## FRZB Secreted frizzled-related protein 3, Macaca mulatta [F7BWZ1]

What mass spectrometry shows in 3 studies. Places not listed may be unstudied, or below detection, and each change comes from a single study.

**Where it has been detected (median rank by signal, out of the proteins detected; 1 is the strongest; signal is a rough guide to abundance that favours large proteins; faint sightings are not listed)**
aortic arch [no. 390 of 4800 (1 study)]
carotid artery [no. 600 of 4500 (1 study)]
femoral vein [no. 530 of 3300 (1 study)]
femoral artery [no. 600 of 3500 (1 study)]
cerebrospinal fluid [no. 310 of 750 (1 study)]
frontal pole [no. 2000 of 6000 (1 study)]
uterus [no. 2000 of 4800 (1 study)]
ovary [no. 2100 of 4400 (1 study)]
heart [no. 2000 of 3300 (1 study)]
lung [no. 2800 of 6200 (1 study)]
skin of back [no. 2900 of 5300 (1 study)]
stomach [no. 3300 of 6600 (1 study)]
ileocecum [no. 3200 of 5300 (1 study)]
cecum [no. 3800 of 6500 (1 study)]
pancreas [no. 3500 of 5300 (1 study)]
hypothalamus [no. 3900 of 6100 (1 study)]
fallopian tube [no. 4100 of 6400 (1 study)]
supramarginal gyrus [no. 4300 of 6200 (1 study)]
adrenal gland [no. 4900 of 7100 (1 study)]

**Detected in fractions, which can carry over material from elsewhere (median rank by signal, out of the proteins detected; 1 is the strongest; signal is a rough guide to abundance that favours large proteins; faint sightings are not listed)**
amniotic fluid, depleted of abundant proteins [no. 320 of 1300 (1 study)]

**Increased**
elderly (23-27 years) vs juvenile (3 years) — aortic arch of female rhesus macaques — 2.8x (n=4)
elderly (23-27 years) vs young adult (7-8 years) — aortic arch of female rhesus macaques — 2.2x (n=4)